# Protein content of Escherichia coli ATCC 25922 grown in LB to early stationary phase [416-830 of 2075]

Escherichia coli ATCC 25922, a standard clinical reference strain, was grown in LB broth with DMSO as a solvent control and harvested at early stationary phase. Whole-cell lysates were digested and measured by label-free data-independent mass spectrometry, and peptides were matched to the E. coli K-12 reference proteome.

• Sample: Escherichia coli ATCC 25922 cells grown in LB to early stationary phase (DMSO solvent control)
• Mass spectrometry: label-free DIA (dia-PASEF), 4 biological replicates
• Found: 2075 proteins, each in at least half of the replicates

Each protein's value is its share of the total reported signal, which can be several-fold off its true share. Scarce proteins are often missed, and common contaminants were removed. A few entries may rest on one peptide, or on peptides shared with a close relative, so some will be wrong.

purU: 0.045%; dolP: 0.045%; metK: 0.045%; nuoI: 0.045%; glgB: 0.045%; fumB: 0.045%; mukB: 0.044%; lpoB: 0.044%; fucO: 0.044%; secA: 0.044%.
glyQ: 0.044%; fabZ: 0.044%; ompX: 0.044%; tolQ: 0.044%; grxD: 0.044%; exbB: 0.044%; nuoA: 0.044%; osmE: 0.043%; folX: 0.043%; tolB: 0.043%.
zntA: 0.043%; mpl: 0.043%; nrdB: 0.043%; yfgD: 0.043%; ppa: 0.043%; kdgR: 0.043%; fruA: 0.043%; folE: 0.042%; yibN: 0.042%; dtpB: 0.042%.
entA: 0.042%; ilvE: 0.042%; prlC: 0.042%; frdD: 0.042%; srmB: 0.042%; lipA: 0.042%; yfcL: 0.042%; ycfP: 0.042%; kdsB: 0.041%; yciO: 0.041%.
ydcY: 0.041%; dapA: 0.041%; alaC: 0.041%; speE: 0.041%; cra: 0.041%; pdxB: 0.041%; ribA: 0.04%; accC: 0.04%; fdoH: 0.04%; bcsA: 0.04%.
hemY: 0.04%; feoA: 0.04%; hybO: 0.04%; slyD: 0.04%; acuI: 0.04%; dcuA: 0.04%; bipA: 0.04%; smpB: 0.04%; miaB: 0.04%; pyrB: 0.04%.
kdpB: 0.039%; rpsP: 0.039%; gltI: 0.039%; hemE: 0.039%; rpiA: 0.039%; seqA: 0.039%; lrp: 0.039%; purL: 0.039%; glyS: 0.039%; sodA: 0.038%.
nlpI: 0.038%; hslU: 0.038%; pqiA: 0.038%; uxaC: 0.038%; ndk: 0.038%; fabH: 0.038%; pepP: 0.038%; proS: 0.037%; mrp: 0.037%; agp: 0.037%.
panC: 0.037%; hldE: 0.037%; tsx: 0.037%; cysE: 0.037%; hybD: 0.037%; ppc: 0.037%; trpB: 0.037%; azoR: 0.036%; dmsC/ynfH: 0.036%; fis: 0.036%.
aroB: 0.036%; gpr: 0.036%; bamD: 0.036%; tcyP: 0.036%; fucU: 0.036%; tdh: 0.035%; malI: 0.035%; glk: 0.035%; cyoB: 0.035%; glmU: 0.035%.
elaA: 0.035%; yibA: 0.034%; add: 0.034%; hscA: 0.034%; nusB: 0.034%; dnaN: 0.034%; nfsB: 0.034%; dnaJ: 0.034%; ribB: 0.034%; yfcZ: 0.034%.
trpGD: 0.033%; prfB: 0.033%; rraB: 0.033%; kdpA: 0.033%; stpA: 0.033%; ybiS: 0.033%; dcrB: 0.033%; clpX: 0.033%; oxyR: 0.033%; yeiP: 0.033%.
fur: 0.033%; mprA: 0.033%; erpA: 0.032%; der: 0.032%; clpA: 0.032%; trpE: 0.032%; ybiB: 0.032%; rlpA: 0.032%; speB: 0.032%; ldhA: 0.032%.
hycE: 0.032%; yciN: 0.031%; rplW: 0.031%; pepE: 0.031%; clpP: 0.031%; yqhD: 0.031%; glnQ: 0.031%; pdxK: 0.031%; rhlB: 0.031%; nuoL: 0.031%.
lldD: 0.031%; ychN: 0.031%; yhiI: 0.031%; usg: 0.031%; rimO: 0.03%; nuoM: 0.03%; mdaB: 0.03%; hchA: 0.03%; minC: 0.03%; rihC: 0.03%.
pyrD: 0.03%; nupC: 0.03%; ybeZ: 0.03%; dadA: 0.03%; iscA: 0.03%; gyrB: 0.03%; gor: 0.03%; rnc: 0.03%; cpxR: 0.03%; feoB: 0.03%.
yahJ: 0.03%; rdgC: 0.03%; def: 0.03%; deoB: 0.029%; htpX: 0.029%; tdcG: 0.029%; rcsB: 0.029%; gutQ: 0.029%; fre: 0.029%; deoC: 0.029%.
purM: 0.029%; ltaE: 0.028%; dapB: 0.028%; glpX: 0.028%; cspE: 0.028%; nagE: 0.028%; metG: 0.028%; lplA: 0.028%; fdhF: 0.028%; thrB: 0.028%.
infA: 0.028%; potD: 0.028%; lysC: 0.028%; pntA: 0.027%; ispG: 0.027%; hdhA: 0.027%; trpS: 0.027%; serA: 0.027%; phoP: 0.027%; sra: 0.027%.
lepB: 0.027%; nrdR: 0.027%; melA: 0.027%; ygiC: 0.027%; lptD: 0.027%; zur: 0.027%; engB: 0.027%; yaaA: 0.027%; hrpB: 0.027%; darP: 0.027%.
bcsC: 0.026%; lnt: 0.026%; hflC: 0.026%; ygiM: 0.026%; tas: 0.026%; yfcE: 0.026%; hsdR: 0.026%; orn: 0.026%; mioC: 0.026%; focA: 0.026%.
aceA: 0.026%; chbA: 0.026%; dtd: 0.026%; greA: 0.026%; chrR: 0.026%; yhbY: 0.026%; ushA: 0.026%; hemC: 0.026%; bepA: 0.026%; lacY: 0.025%.
cysN: 0.025%; pmbA: 0.025%; pdxJ: 0.025%; secB: 0.025%; nuoH: 0.025%; hpt: 0.025%; rlmI: 0.025%; nadE: 0.025%; maoP: 0.025%; hisC: 0.025%.
rnr: 0.025%; aroK: 0.025%; damX: 0.025%; panD: 0.025%; nadC: 0.025%; fruB: 0.025%; sad: 0.025%; oppF: 0.025%; ynfE: 0.024%; ddlA: 0.024%.
sdaC: 0.024%; plsB: 0.024%; yggN: 0.024%; malF: 0.024%; fumC: 0.024%; ygjR: 0.024%; moeA: 0.024%; yqjH: 0.024%; yfiF: 0.024%; fadR: 0.024%.
treB: 0.024%; cmk: 0.024%; cpdB: 0.024%; yaeH: 0.024%; bglA: 0.024%; uxuA: 0.024%; aphA: 0.024%; fdx: 0.024%; fruK: 0.024%; hflX: 0.024%.
pyrC: 0.024%; copA: 0.024%; citF: 0.024%; hslO: 0.023%; surA: 0.023%; yqjD: 0.023%; rapA: 0.023%; dsbC: 0.023%; ilvC: 0.023%; yfgM: 0.023%.
rodZ: 0.023%; malQ: 0.023%; manA: 0.023%; murG: 0.023%; nagD: 0.023%; degQ: 0.022%; trpC: 0.022%; valS: 0.022%; dsdA: 0.022%; pfkB: 0.022%.
yecA: 0.022%; msbA: 0.022%; proXp-y: 0.022%; prfC: 0.022%; deoA: 0.022%; purF: 0.022%; map: 0.022%; pdxH: 0.022%; cysP: 0.022%; rihA: 0.022%.
moaE: 0.022%; emrA: 0.022%; fbaB: 0.022%; trmB: 0.022%; mukF: 0.022%; narL: 0.022%; udk: 0.021%; yggS: 0.021%; bioD2: 0.021%; yecF: 0.021%.
rsmC: 0.021%; yajO: 0.021%; mukE: 0.021%; yicC: 0.021%; ppx: 0.021%; pcnB: 0.021%; rbfA: 0.021%; glpQ: 0.021%; rimM: 0.021%; dut: 0.021%.
cysQ: 0.021%; ybaB: 0.021%; tsaB: 0.021%; nlpD: 0.021%; mrcB: 0.021%; speG: 0.021%; torA: 0.021%; ptsG: 0.021%; ubiE: 0.021%; mtlA: 0.02%.
prmB: 0.02%; ibaG: 0.02%; glgA: 0.02%; hypE: 0.02%; glgP: 0.02%; yhgF: 0.02%; mlaD: 0.02%; murQ: 0.02%; crl: 0.02%; fdnG: 0.02%.
ivy: 0.02%; gdhA: 0.02%; sthA: 0.02%; ybeD: 0.02%; corC: 0.02%; hycB: 0.02%; yceD: 0.02%; mutS: 0.02%; hspQ: 0.02%; ccp: 0.02%.
proB: 0.019%; cysJ: 0.019%; cysI: 0.019%; yeaY: 0.019%; uxuB: 0.019%; preT: 0.019%; hypB: 0.019%; pgl: 0.019%; nemA: 0.019%; cspD: 0.019%.
relA: 0.019%; lptE: 0.019%; pepA: 0.019%; modA: 0.019%; yihX: 0.019%; ybhC: 0.018%; galF: 0.018%; yjdM: 0.018%; can: 0.018%; ffh: 0.018%.
lpoA: 0.018%; yeeN: 0.018%; nsrR: 0.018%; ybeL: 0.018%; queF: 0.018%; ppk: 0.018%; dacC: 0.018%; mglA: 0.018%; fpr: 0.018%; leuB: 0.018%.
ibpA: 0.018%; exbD: 0.018%; dkgA: 0.018%; sdaA: 0.017%; uvrY: 0.017%; lptB: 0.017%; pitA: 0.017%; mnmG: 0.017%; proQ: 0.017%; ruvA: 0.017%.
uvrD: 0.017%; mlaA: 0.017%; hxpB: 0.017%; parC: 0.017%; ydgA: 0.017%; yciK: 0.017%; fmt: 0.017%; aroE: 0.017%; frsA: 0.017%; hipA: 0.017%.
ycjG: 0.017%; glpR: 0.017%; pspE: 0.017%; queA: 0.017%; uvrB: 0.017%; murF: 0.017%; pth: 0.016%; yjiA: 0.016%; mnmA: 0.016%; fdhE: 0.016%.
kdsD: 0.016%; yhbS: 0.016%; frmA: 0.016%; wzzB: 0.016%; purD: 0.016%; pdeF: 0.016%; diaA: 0.016%; rluE: 0.016%; kdpC: 0.016%; ybhG: 0.016%.
mtlD: 0.016%; carA: 0.016%; cpdA: 0.016%; gpsA: 0.016%; dcuR: 0.016%.